## Pseudomonas aeruginosa Urease subunit beta (ureB) [Q02FF2]

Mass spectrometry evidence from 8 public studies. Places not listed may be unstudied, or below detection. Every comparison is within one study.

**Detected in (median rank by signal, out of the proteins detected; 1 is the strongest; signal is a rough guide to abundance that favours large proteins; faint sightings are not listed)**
• cultured cells [no. 2300 of 3800 (7 studies, 1100 to 2500)]

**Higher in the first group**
• 6 h vs 1 h of growth — Pseudomonas aeruginosa PA14 liquid cultures — 2.8x (n=4)
• 10 h vs 1 h of growth — Pseudomonas aeruginosa PA14 liquid cultures — 2.4x (n=4)

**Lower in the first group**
• 3 h vs 1 h of growth — Pseudomonas aeruginosa PA14 liquid cultures — 1.9x (n=4)